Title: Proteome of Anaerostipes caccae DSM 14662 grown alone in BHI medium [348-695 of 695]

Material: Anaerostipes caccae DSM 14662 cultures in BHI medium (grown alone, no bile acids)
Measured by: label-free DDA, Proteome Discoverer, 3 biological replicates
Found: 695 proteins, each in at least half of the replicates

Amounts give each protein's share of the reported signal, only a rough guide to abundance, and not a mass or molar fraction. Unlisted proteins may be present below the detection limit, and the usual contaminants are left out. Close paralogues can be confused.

gene_or_accession	accession	name	abundance (ppm)	detected_in
dfx_2	WP_006566484.1	hypothetical protein	220	3/3
WP_009289365.1	WP_009289365.1	class II aldolase/adducin family protein	220	3/3
sulD	WP_006566527.1	2-amino-4-hydroxy-6-hydroxymethyldihydropteridine diphosphokinase	220	3/3
WP_006568952.1	WP_006568952.1	hypothetical protein	210	3/3
codY	WP_009289774.1	GTP-sensing pleiotropic transcriptional regulator CodY	210	3/3
skfE	WP_022260755.1	ABC transporter ATP-binding protein	210	3/3
WP_009289413.1	WP_009289413.1	NADH:flavin oxidoreductase	210	3/3
ywpJ_3	WP_006566404.1	Cof-type HAD-IIB family hydrolase	210	3/3
WP_006566147.1	WP_006566147.1	DUF5105 domain-containing protein	210	3/3
aroA	WP_009288818.1	3-phosphoshikimate 1-carboxyvinyltransferase	210	3/3
WP_015761196.1	WP_015761196.1	hypothetical protein	210	3/3
WP_009289331.1	WP_009289331.1	S1-like domain-containing RNA-binding protein	200	3/3
WP_009289552.1	WP_009289552.1	FAD-binding oxidoreductase	200	3/3
argH1	WP_006566728.1	argininosuccinate lyase	200	3/3
WP_009290676.1	WP_009290676.1	DegV family protein	200	3/3
WP_022260706.1	WP_022260706.1	hypothetical protein	200	3/3
rpmG	WP_006568181.1	50S ribosomal protein L33	200	3/3
serC	WP_022260775.1	3-phosphoserine/phosphohydroxythreonine transaminase	200	3/3
WP_006568430.1	WP_006568430.1	hypothetical protein	190	3/3
hisF_1	WP_006565892.1	imidazole glycerol phosphate synthase subunit HisF	190	3/3
WP_006565981.1	WP_006565981.1	BlaI/MecI/CopY family transcriptional regulator	190	3/3
gatY_5	WP_006566387.1	class II fructose-bisphosphate aldolase	190	3/3
ilvB	WP_009290550.1	biosynthetic-type acetolactate synthase large subunit	190	3/3
hppA	WP_009290759.1	sodium-translocating pyrophosphatase	190	3/3
rpsK	WP_006568510.1	30S ribosomal protein S11	190	3/3
WP_009290003.1	WP_009290003.1	PTS glucose transporter subunit IIA	190	3/3
WP_006566818.1	WP_006566818.1	phosphatidylglycerol lysyltransferase domain-containing protein	190	3/3
nifU	WP_006565901.1	Fe-S cluster assembly scaffold protein NifU	190	3/3
htpG	WP_006566561.1	molecular chaperone HtpG	190	3/3
pyrB	WP_006566819.1	aspartate carbamoyltransferase	190	3/3
WP_022261171.1	WP_022261171.1	transferase	190	3/3
WP_006566704.1	WP_006566704.1	ribosome assembly RNA-binding protein YhbY	180	3/3
galU	WP_009290652.1	UTP--glucose-1-phosphate uridylyltransferase GalU	180	3/3
WP_006568093.1	WP_006568093.1	hypothetical protein	180	3/3
hxlB_2	WP_009289729.1	6-phospho-3-hexuloisomerase	180	3/3
WP_006568267.1	WP_006568267.1	dihydropyrimidinase	180	3/3
glpK	WP_009289239.1	glycerol kinase GlpK	180	3/3
WP_009289827.1	WP_009289827.1	nitrite/sulfite reductase	180	3/3
argJ	WP_006566735.1	bifunctional ornithine acetyltransferase/N-acetylglutamate synthase	180	3/3
gatB_8	WP_006567625.1	PTS sugar transporter subunit IIB	180	3/3
WP_006565778.1	WP_006565778.1	PTS glucitol/sorbitol transporter subunit IIA	180	3/3
argB	WP_006566736.1	acetylglutamate kinase	180	3/3
WP_009289398.1	WP_009289398.1	PLP-dependent aminotransferase family protein	180	3/3
WP_009289006.1	WP_009289006.1	alpha amylase C-terminal domain-containing protein	180	3/3
WP_009290736.1	WP_009290736.1	SEC-C domain-containing protein	170	3/3
rfbD	WP_009290164.1	dTDP-4-dehydrorhamnose reductase	170	3/3
acrB_2	WP_006566831.1	electron transfer flavoprotein subunit beta/FixA family protein	170	3/3
pucF	WP_009290121.1	Zn-dependent hydrolase	170	3/3
misCA	WP_006568117.1	YidC/Oxa1 family membrane protein insertase	170	2/3
carA	WP_006565534.1	carbamoyl phosphate synthase small subunit	170	3/3
tyrS	WP_006567293.1	tyrosine--tRNA ligase	160	3/3
WP_009289826.1	WP_009289826.1	HAD-IIIA family hydrolase	160	3/3
dapB	WP_006565572.1	4-hydroxy-tetrahydrodipicolinate reductase	160	3/3
WP_009290290.1	WP_009290290.1	CBS domain-containing protein	160	3/3
WP_009290982.1	WP_009290982.1	putative manganese-dependent inorganic diphosphatase	160	3/3
WP_225103721.1	WP_225103721.1	valine--tRNA ligase	160	3/3
WP_009290931.1	WP_009290931.1	FAD-dependent oxidoreductase	160	3/3
WP_022260747.1	WP_022260747.1	MBL fold metallo-hydrolase	160	3/3
WP_009290967.1	WP_009290967.1	L-aspartate oxidase	160	3/3
gmk	WP_006567360.1	guanylate kinase	160	3/3
dhaL	WP_009290916.1	dihydroxyacetone kinase subunit L	160	3/3
WP_022260873.1	WP_022260873.1	homoserine dehydrogenase	160	3/3
gyrA_2	WP_006565393.1	DNA gyrase subunit A	160	3/3
infB	WP_022261041.1	translation initiation factor IF-2	150	3/3
sigA_3	WP_006567357.1	hypothetical protein	150	3/3
mglA	WP_022260804.1	ABC transporter ATP-binding protein	150	3/3
WP_009289016.1	WP_009289016.1	hypothetical protein	150	3/3
WP_009288839.1	WP_009288839.1	iron-containing alcohol dehydrogenase	150	3/3
dapE	WP_006569040.1	YgeY family selenium metabolism-linked hydrolase	150	3/3
WP_009290949.1	WP_009290949.1	Mrp/NBP35 family ATP-binding protein	150	3/3
ftsY	WP_009290489.1	signal recognition particle-docking protein FtsY	150	3/3
malQ	WP_006567497.1	4-alpha-glucanotransferase	150	3/3
WP_009290524.1	WP_009290524.1	ABC transporter substrate-binding protein	150	3/3
hpt	WP_009289313.1	hypoxanthine phosphoribosyltransferase	150	3/3
WP_009290301.1	WP_009290301.1	ATP-dependent Clp protease ATP-binding subunit	140	3/3
WP_022260771.1	WP_022260771.1	alanine racemase	140	3/3
WP_009307076.1	WP_009307076.1	hypothetical protein	140	3/3
dut	WP_006568160.1	deoxyuridine 5'-triphosphate nucleotidohydrolase	140	3/3
xpt	WP_009291103.1	xanthine phosphoribosyltransferase	140	3/3
WP_009289533.1	WP_009289533.1	type II secretion system GspH family protein	140	2/3
WP_022261243.1	WP_022261243.1	ATP-dependent Clp protease ATP-binding subunit ClpX	140	3/3
fabV	WP_006566698.1	trans-2-enoyl-CoA reductase family protein	140	3/3
mdeA_2	WP_006567474.1	O-acetylhomoserine aminocarboxypropyltransferase/cysteine synthase	140	3/3
WP_006568860.1	WP_006568860.1	HAD hydrolase family protein	140	3/3
WP_225103778.1	WP_225103778.1	L-fucose/L-arabinose isomerase family protein	140	3/3
WP_006567266.1	WP_006567266.1	IreB family regulatory phosphoprotein	140	3/3
fba_8	WP_009289206.1	class II fructose-bisphosphate aldolase	140	3/3
murF	WP_009290591.1	UDP-N-acetylmuramoyl-tripeptide--D-alanyl-D-alanine ligase	140	3/3
WP_006566894.1	WP_006566894.1	hypothetical protein	130	3/3
polA	WP_022261406.1	DNA polymerase I	130	3/3
WP_022260686.1	WP_022260686.1	DNA polymerase III subunit delta'	130	3/3
ftsH	WP_009289312.1	ATP-dependent zinc metalloprotease FtsH	130	3/3
ispG	WP_009289633.1	flavodoxin-dependent (E)-4-hydroxy-3-methylbut-2-enyl-diphosphate synthase	130	3/3
rho	WP_022261228.1	transcription termination factor Rho	130	3/3
ktrA	WP_009290596.1	TrkA family potassium uptake protein	130	2/3
WP_006566397.1	WP_006566397.1	SufD family Fe-S cluster assembly protein	130	3/3
WP_009289915.1	WP_009289915.1	homoserine dehydrogenase	130	3/3
spoIIAA	WP_006565629.1	anti-sigma F factor antagonist	130	3/3
WP_009290247.1	WP_009290247.1	Fe-S-containing hydro-lyase	130	3/3
WP_009289181.1	WP_009289181.1	class I SAM-dependent RNA methyltransferase	130	3/3
WP_009290994.1	WP_009290994.1	ROK family glucokinase	130	3/3
WP_009289128.1	WP_009289128.1	4Fe-4S binding protein	130	3/3
hisS	WP_009289549.1	histidine--tRNA ligase	130	3/3
WP_006567637.1	WP_006567637.1	peptidylprolyl isomerase	120	3/3
WP_006565748.1	WP_006565748.1	RNA methyltransferase	120	3/3
WP_118475450.1	WP_118475450.1	aminopeptidase	120	3/3
WP_009290951.1	WP_009290951.1	nucleotidyltransferase	120	3/3
ilvH_2	WP_009289590.1	acetolactate synthase small subunit	120	3/3
alaS	WP_009289797.1	alanine--tRNA ligase	120	3/3
topA	WP_006567147.1	type I DNA topoisomerase	120	3/3
msrR_1	WP_006566900.1	LCP family protein	120	3/3
yheS	WP_006568924.1	ATP-binding cassette domain-containing protein	120	3/3
WP_009290233.1	WP_009290233.1	ParB/RepB/Spo0J family partition protein	120	3/3
aspS_1	WP_006566839.1	aspartate--tRNA ligase	120	3/3
trpR	WP_006568955.1	YerC/YecD family TrpR-related protein	120	3/3
def	WP_009290317.1	peptide deformylase	120	3/3
WP_009290729.1	WP_009290729.1	GTP-binding protein	120	3/3
prs	WP_009291251.1	ribose-phosphate pyrophosphokinase	110	3/3
pyrH	WP_039930409.1	UMP kinase	110	3/3
gatY_3	WP_022261192.1	tagatose bisphosphate family class II aldolase	110	3/3
coaE	WP_009306647.1	dephospho-CoA kinase	110	3/3
WP_009289965.1	WP_009289965.1	transcriptional repressor	110	3/3
sspC2	WP_006565871.1	alpha/beta-type small acid-soluble spore protein	110	3/3
WP_009290757.1	WP_009290757.1	dihydrofolate reductase	110	3/3
WP_009290894.1	WP_009290894.1	YbjQ family protein	110	3/3
trxA	WP_022261269.1	thioredoxin	110	3/3
WP_006568650.1	WP_006568650.1	metallophosphoesterase	110	3/3
srrA_5	WP_006568425.1	response regulator transcription factor	110	3/3
WP_009290396.1	WP_009290396.1	DegV family protein	110	3/3
bdhA_3	WP_006567087.1	iron-containing alcohol dehydrogenase	110	3/3
ecfA2_2	WP_006566398.1	ATP-binding cassette domain-containing protein	110	3/3
WP_225103662.1	WP_225103662.1	MBL fold metallo-hydrolase	100	3/3
WP_006568875.1	WP_006568875.1	aminopeptidase P family protein	100	3/3
WP_006568882.1	WP_006568882.1	DUF956 family protein	100	3/3
WP_009288750.1	WP_009288750.1	Gfo/Idh/MocA family oxidoreductase	100	3/3
queF	WP_009290991.1	preQ(1) synthase	100	3/3
WP_022261169.1	WP_022261169.1	FAD-binding protein	100	3/3
WP_039930541.1	WP_039930541.1	aminopeptidase	99	3/3
WP_009289622.1	WP_009289622.1	YlxR family protein	99	3/3
rpmH	WP_006568113.1	50S ribosomal protein L34	99	3/3
tmk	WP_006567981.1	dTMP kinase	97	3/3
deoC_2	WP_006567558.1	deoxyribose-phosphate aldolase	95	3/3
WP_039930141.1	WP_039930141.1	citrate/2-methylcitrate synthase	94	3/3
purE_1	WP_022261295.1	5-(carboxyamino)imidazole ribonucleotide mutase	94	3/3
cysK	WP_009289882.1	cysteine synthase A	93	3/3
dnaA	WP_006565388.1	chromosomal replication initiator protein DnaA	92	3/3
WP_006567101.1	WP_006567101.1	heme-degrading domain-containing protein	91	3/3
fabZ	WP_006568467.1	3-hydroxyacyl-ACP dehydratase FabZ	91	3/3
proC	WP_006565809.1	pyrroline-5-carboxylate reductase	91	3/3
WP_006568342.1	WP_006568342.1	hypothetical protein	91	3/3
WP_022261352.1	WP_022261352.1	Cof-type HAD-IIB family hydrolase	89	3/3
bdhA_2	WP_006566855.1	iron-containing alcohol dehydrogenase	89	3/3
metG	WP_022260690.1	methionine--tRNA ligase	88	3/3
WP_006568883.1	WP_006568883.1	class I mannose-6-phosphate isomerase	88	3/3
WP_006568384.1	WP_006568384.1	YbaB/EbfC family nucleoid-associated protein	87	2/3
WP_006567201.1	WP_006567201.1	SpoIIIAH-like family protein	86	3/3
hgdC	WP_006565885.1	2-hydroxyacyl-CoA dehydratase	86	3/3
luxS	WP_009288710.1	S-ribosylhomocysteine lyase	85	3/3
folD	WP_006568916.1	bifunctional methylenetetrahydrofolate dehydrogenase/methenyltetrahydrofolate cyclohydrolase FolD	83	3/3
WP_009607829.1	WP_009607829.1	ABC transporter substrate-binding protein	81	3/3
rnr	WP_009291161.1	ribonuclease R	80	3/3
WP_009289812.1	WP_009289812.1	polyprenyl synthetase family protein	79	3/3
WP_022261147.1	WP_022261147.1	extracellular solute-binding protein	79	3/3
leuD	WP_009288793.1	3-isopropylmalate dehydratase small subunit	78	3/3
atpG	WP_009289352.1	ATP synthase F1 subunit gamma	77	3/3
era	WP_009290272.1		77	3/3
rpoC	WP_009306450.1	DNA-directed RNA polymerase subunit beta'	77	3/3
iolC	WP_009288842.1	5-dehydro-2-deoxygluconokinase	76	3/3
hisD	WP_009289801.1	histidinol dehydrogenase	76	3/3
WP_006567073.1	WP_006567073.1	BlaI/MecI/CopY family transcriptional regulator	76	3/3
dnaK	WP_022261412.1	molecular chaperone DnaK	76	2/3
WP_022261203.1	WP_022261203.1	VanW family protein	76	3/3
folP	WP_006566528.1	dihydropteroate synthase	76	3/3
epsE_1	WP_006566789.1	GspE/PulE family protein	75	3/3
WP_022261059.1	WP_022261059.1	GerMN domain-containing protein	74	3/3
WP_022261010.1	WP_022261010.1	ABC transporter substrate-binding protein	74	3/3
cmr4	WP_022261314.1	type III-B CRISPR module RAMP protein Cmr4	74	3/3
ftn	WP_009288801.1	ferritin	74	3/3
upp	WP_006565577.1	uracil phosphoribosyltransferase	73	3/3
WP_009289419.1	WP_009289419.1	L,D-transpeptidase family protein	73	3/3
WP_006565452.1	WP_006565452.1	alcohol dehydrogenase catalytic domain-containing protein	72	3/3
WP_022260818.1	WP_022260818.1	aldo/keto reductase	72	3/3
WP_009607965.1	WP_009607965.1	molybdopterin-dependent oxidoreductase	72	3/3
WP_022260680.1	WP_022260680.1	ATP-binding protein	70	3/3
arcA	WP_009304187.1	arginine deiminase	69	3/3
yhdN_3	WP_006568690.1	aldo/keto reductase	69	3/3
WP_009290534.1	WP_009290534.1	phosphatase	69	3/3
glnH_1	WP_006565745.1	transporter substrate-binding domain-containing protein	68	3/3
WP_009289266.1	WP_009289266.1	homocysteine S-methyltransferase family protein	67	3/3
WP_009289375.1	WP_009289375.1	HAD family phosphatase	65	3/3
rnj	WP_009289856.1	ribonuclease J	65	3/3
WP_009290334.1	WP_009290334.1	Cof-type HAD-IIB family hydrolase	64	3/3
preT	WP_006568265.1	FAD-dependent oxidoreductase	64	3/3
WP_009289367.1	WP_009289367.1	dihydroxyacetone kinase subunit DhaK	62	3/3
WP_009290985.1	WP_009290985.1	iron-only hydrogenase system regulator	61	3/3
dxs	WP_009289811.1	1-deoxy-D-xylulose-5-phosphate synthase	60	3/3
fabH	WP_006567369.1	ketoacyl-ACP synthase III	60	3/3
hisH	WP_022260800.1	imidazole glycerol phosphate synthase subunit HisH	59	3/3
tsaB	WP_006568583.1	tRNA (adenosine(37)-N6)-threonylcarbamoyltransferase complex dimerization subunit type 1 TsaB	58	3/3
WP_009289347.1	WP_009289347.1	Gfo/Idh/MocA family oxidoreductase	57	3/3
minE	WP_009290509.1	cell division topological specificity factor MinE	56	3/3
rimP	WP_009289623.1	ribosome maturation factor RimP	56	3/3
fmt	WP_022261288.1	methionyl-tRNA formyltransferase	54	3/3
WP_009290732.1	WP_009290732.1	replication-associated recombination protein A	53	3/3
recA	WP_006568920.1	recombinase RecA	53	3/3
WP_009289730.1	WP_009289730.1	3-hydroxyacyl-CoA dehydrogenase NAD-binding domain-containing protein	53	3/3
murA	WP_009290017.1	UDP-N-acetylglucosamine 1-carboxyvinyltransferase	53	3/3
prfC	WP_006569066.1	peptide chain release factor 3	52	3/3
WP_009289280.1	WP_009289280.1	tRNA (cytidine(34)-2'-O)-methyltransferase	52	3/3
WP_006566822.1	WP_006566822.1	MBL fold metallo-hydrolase	52	3/3
WP_006567336.1	WP_006567336.1	ABC transporter substrate-binding protein	51	3/3
prfB	WP_006568549.1	peptide chain release factor 2	51	2/3
trxB_2	WP_006568546.1	thioredoxin-disulfide reductase	50	3/3
WP_009290693.1	WP_009290693.1	glucosaminidase domain-containing protein	50	3/3
lexA_2	WP_006566711.1	transcriptional repressor LexA	50	3/3
atpF_1	WP_006568948.1	F0F1 ATP synthase subunit B	50	3/3
WP_182483062.1	WP_182483062.1	iron-containing alcohol dehydrogenase family protein	50	3/3
WP_009290125.1	WP_009290125.1	NAD-dependent dihydropyrimidine dehydrogenase subunit PreA	49	2/3
WP_006567199.1	WP_006567199.1	Asp23/Gls24 family envelope stress response protein	49	3/3
ilvB_1	WP_006566720.1	biosynthetic-type acetolactate synthase large subunit	49	3/3
nth	WP_009291077.1	endonuclease III	48	3/3
WP_009288931.1	WP_009288931.1	FprA family A-type flavoprotein	48	2/3
dapF	WP_009291185.1	diaminopimelate epimerase	48	3/3
rbgA	WP_009291177.1	ribosome biogenesis GTPase YlqF	47	3/3
WP_006567072.1	WP_006567072.1	DUF6465 family protein	47	3/3
WP_009288862.1	WP_009288862.1	cytidylate kinase-like family protein	46	3/3
epsH	WP_006566756.1	glycosyltransferase family 2 protein	45	3/3
aroC	WP_006566414.1	chorismate synthase	45	3/3
exoA	WP_006568929.1	exodeoxyribonuclease III	45	3/3
WP_022260969.1	WP_022260969.1	porphobilinogen synthase	44	3/3
WP_009290192.1	WP_009290192.1	DUF3794 domain-containing protein	44	3/3
nusB	WP_006567198.1	transcription antitermination factor NusB	44	3/3
fabM	WP_006568735.1	enoyl-CoA hydratase-related protein	43	2/3
WP_006568559.1	WP_006568559.1	LCP family protein	43	3/3
WP_022261161.1	WP_022261161.1	D-2-hydroxyacid dehydrogenase	43	3/3
metA	WP_006566084.1	homoserine O-succinyltransferase	42	3/3
rpmJ	WP_024729360.1	50S ribosomal protein L36	42	2/3
ldh	WP_009290398.1	L-lactate dehydrogenase	42	3/3
ligA	WP_022260746.1	NAD-dependent DNA ligase LigA	42	3/3
ung	WP_006568712.1	uracil-DNA glycosylase	42	3/3
hydF	WP_009290429.1	[FeFe] hydrogenase H-cluster maturation GTPase HydF	41	2/3
rsmH	WP_022261307.1	16S rRNA (cytosine(1402)-N(4))-methyltransferase RsmH	41	3/3
WP_009290386.1	WP_009290386.1	putative aminohydrolase SsnA	41	3/3
WP_006567906.1	WP_006567906.1	hypothetical protein	41	2/3
WP_022261040.1	WP_022261040.1	UvrD-helicase domain-containing protein	41	3/3
WP_009289860.1	WP_009289860.1	HAD family phosphatase	40	3/3
map	WP_009290412.1	methionyl aminopeptidase	40	3/3
WP_009290244.1	WP_009290244.1	DNA polymerase III subunit beta	39	3/3
miaB	WP_009290498.1	tRNA (N6-isopentenyl adenosine(37)-C2)-methylthiotransferase MiaB	39	3/3
WP_009288983.1	WP_009288983.1	thioether cross-link-forming SCIFF peptide maturase	39	3/3
WP_039930266.1	WP_039930266.1	Lrp/AsnC family transcriptional regulator	38	3/3
thiI	WP_006567269.1	tRNA 4-thiouridine(8) synthase ThiI	38	3/3
cutC	WP_009290427.1	copper homeostasis protein CutC	38	3/3
mtlF_4	WP_006565472.1	PTS sugar transporter subunit IIA	37	3/3
cpdA	WP_006566905.1	phosphodiesterase	37	3/3
WP_009290019.1	WP_009290019.1	HIT family protein	36	3/3
rqcH	WP_009289804.1	fibronectin-binding domain-containing protein	36	2/3
dnaG_1	WP_009291194.1	DNA primase	36	3/3
WP_009307323.1	WP_009307323.1	serine/threonine protein kinase	36	2/3
WP_009291165.1	WP_009291165.1	Ig-like domain-containing protein	35	2/3
plsX	WP_006565850.1	phosphate acyltransferase PlsX	35	3/3
WP_009291153.1	WP_009291153.1	Na/Pi cotransporter family protein	34	3/3
WP_009306911.1	WP_009306911.1	hypothetical protein	34	2/3
spoIIAB	WP_006565628.1	anti-sigma F factor	34	3/3
mgsA_1	WP_006568058.1	methylglyoxal synthase	34	3/3
WP_009289425.1	WP_009289425.1	arsenate reductase family protein	33	2/3
WP_009290707.1	WP_009290707.1	tetratricopeptide repeat protein	33	3/3
WP_009289987.1	WP_009289987.1	nicotinate phosphoribosyltransferase	33	3/3
WP_225103760.1	WP_225103760.1	helix-turn-helix domain-containing protein	32	2/3
WP_009290696.1	WP_009290696.1	hypothetical protein	32	2/3
WP_009290551.1	WP_009290551.1	Hsp20/alpha crystallin family protein	31	2/3
gloA	WP_006566643.1	VOC family protein	31	2/3
WP_009289530.1	WP_009289530.1	acyl-CoA thioesterase	31	3/3
WP_006565878.1	WP_006565878.1	GerW family sporulation protein	31	3/3
ctfB	WP_006568737.1	CoA transferase subunit B	30	3/3
WP_006565390.1	WP_006565390.1	RNA-binding S4 domain-containing protein	30	3/3
WP_006568132.1	WP_006568132.1	cupin domain-containing protein	30	2/3
glnH_2	WP_022260854.1	transporter substrate-binding domain-containing protein	29	3/3
pyrF	WP_022261297.1	orotidine-5'-phosphate decarboxylase	29	2/3
WP_006567159.1	WP_006567159.1	DUF896 domain-containing protein	29	2/3
WP_009289363.1	WP_009289363.1	dihydroxyacetone kinase subunit L	28	3/3
asnS	WP_009291234.1	asparagine--tRNA ligase	28	3/3
rimO	WP_006568917.1	30S ribosomal protein S12 methylthiotransferase RimO	28	3/3
hisI	WP_009289799.1	bifunctional phosphoribosyl-AMP cyclohydrolase/phosphoribosyl-ATP diphosphatase HisIE	28	3/3
WP_022261285.1	WP_022261285.1	PTS glucitol/sorbitol transporter subunit IIA	27	2/3
WP_009289213.1	WP_009289213.1	D-alanyl-D-alanine carboxypeptidase	27	3/3
rfbA	WP_009290166.1	glucose-1-phosphate thymidylyltransferase RfbA	25	3/3
cspA	WP_022260655.1	cold-shock protein	24	3/3
soj_2	WP_006568125.1	AAA family ATPase	24	3/3
WP_009290955.1	WP_009290955.1	PTS sugar transporter subunit IIB	23	2/3
WP_006567368.1	WP_006567368.1	GTP pyrophosphokinase family protein	23	3/3
mtcA1	WP_006566450.1	carbonic anhydrase	23	3/3
WP_022261064.1	WP_022261064.1	S8 family serine peptidase	23	3/3
WP_009289858.1	WP_009289858.1	tRNA (N(6)-L-threonylcarbamoyladenosine(37)-C(2))-methylthiotransferase MtaB	23	3/3
WP_009289337.1	WP_009289337.1	ABC transporter ATP-binding protein	23	3/3
ruvB	WP_006565790.1	Holliday junction branch migration DNA helicase RuvB	22	2/3
levE_4	WP_006567449.1	PTS sugar transporter subunit IIB	22	3/3
WP_006568363.1	WP_006568363.1	DUF1002 domain-containing protein	21	3/3
murC	WP_009291254.1	UDP-N-acetylmuramate--L-alanine ligase	21	3/3
WP_006568931.1	WP_006568931.1	hypothetical protein	21	3/3
WP_009609124.1	WP_009609124.1	pyruvate, phosphate dikinase	21	3/3
WP_009289066.1	WP_009289066.1	alkaline phosphatase family protein	20	3/3
cobB	WP_009289043.1	NAD-dependent protein deacylase	19	2/3
WP_009289036.1	WP_009289036.1	UDP-glucose--hexose-1-phosphate uridylyltransferase	19	3/3
WP_009288861.1	WP_009288861.1	cytidylate kinase-like family protein	19	2/3
rsmD	WP_009290483.1	16S rRNA (guanine(966)-N(2))-methyltransferase RsmD	18	3/3
lacC_4	WP_006568138.1	1-phosphofructokinase	18	2/3
WP_006566876.1	WP_006566876.1	DUF1540 domain-containing protein	17	2/3
hxlA_2	WP_006567089.1	3-hexulose-6-phosphate synthase	17	2/3
rpsA	WP_009306651.1	30S ribosomal protein S1	17	2/3
metF	WP_006567472.1	methylenetetrahydrofolate reductase	17	2/3
WP_006567710.1	WP_006567710.1	thiamine-binding protein	17	3/3
pilT	WP_006566790.1	PilT/PilU family type 4a pilus ATPase	16	2/3
WP_009289358.1	WP_009289358.1	threonylcarbamoyl-AMP synthase	16	2/3
trmB	WP_006567595.1	tRNA (guanosine(46)-N7)-methyltransferase TrmB	16	3/3
WP_009289307.1	WP_009289307.1	hypothetical protein	16	2/3
lsrR_2	WP_009289201.1	helix-turn-helix domain-containing protein	16	3/3
atpD	WP_009304820.1	F0F1 ATP synthase subunit beta	15	3/3
glcR_5	WP_009288860.1	DeoR/GlpR family DNA-binding transcription regulator	15	3/3
WP_009289427.1	WP_009289427.1	L,D-transpeptidase family protein	15	2/3
WP_039930555.1	WP_039930555.1	knotted carbamoyltransferase YgeW	15	3/3
argD	WP_006566737.1	aspartate aminotransferase family protein	14	2/3
murD	WP_009290257.1	UDP-N-acetylmuramoyl-L-alanine--D-glutamate ligase	14	2/3
thiD	WP_006566685.1	bifunctional hydroxymethylpyrimidine kinase/phosphomethylpyrimidine kinase	14	3/3
WP_009290014.1	WP_009290014.1	polysaccharide deacetylase family protein	14	2/3
WP_009289612.1	WP_009289612.1	alpha-hydroxy-acid oxidizing protein	14	3/3
spoIVA	WP_009291186.1	stage IV sporulation protein A	14	2/3
ndk	WP_009304621.1	nucleoside-diphosphate kinase	13	2/3
WP_009291235.1	WP_009291235.1	glutamate synthase-related protein	13	2/3
glf	WP_009290497.1	UDP-galactopyranose mutase	13	3/3
mrnC	WP_006565918.1	ribonuclease III	13	2/3
ackA	WP_009307147.1	acetate kinase	11	2/3
thyA1	WP_006565567.1	thymidylate synthase	11	2/3
mtlF_3	WP_006567138.1	PTS sugar transporter subunit IIA	11	2/3
WP_009305164.1	WP_009305164.1	YbaB/EbfC family nucleoid-associated protein	11	2/3
gatB_4	WP_006569082.1	PTS galactitol transporter subunit IIB	10	3/3
raiA	WP_015761403.1	ribosome-associated translation inhibitor RaiA	10	3/3
deoC	WP_009288926.1	deoxyribose-phosphate aldolase	10	2/3
WP_009290340.1	WP_009290340.1	sn-glycerol-1-phosphate dehydrogenase	10	2/3
glnQ_3	WP_006568213.1	amino acid ABC transporter ATP-binding protein	9.2	3/3
WP_009288930.1	WP_009288930.1	acyl-CoA dehydrogenase family protein	9.1	2/3
WP_009291083.1	WP_009291083.1	spore coat protein	9.1	2/3
aroD	WP_009289834.1	type I 3-dehydroquinate dehydratase	8.2	3/3
WP_015760941.1	WP_015760941.1	bifunctional precorrin-2 dehydrogenase/sirohydrochlorin ferrochelatase	8.1	2/3
pfkB	WP_022261191.1	1-phosphofructokinase	7.6	2/3
WP_022261177.1	WP_022261177.1	NYN domain-containing protein	7.2	2/3
WP_009291243.1	WP_009291243.1	glycerol-3-phosphate dehydrogenase	6.8	2/3
murB	WP_009290995.1	UDP-N-acetylmuramate dehydrogenase	5.9	2/3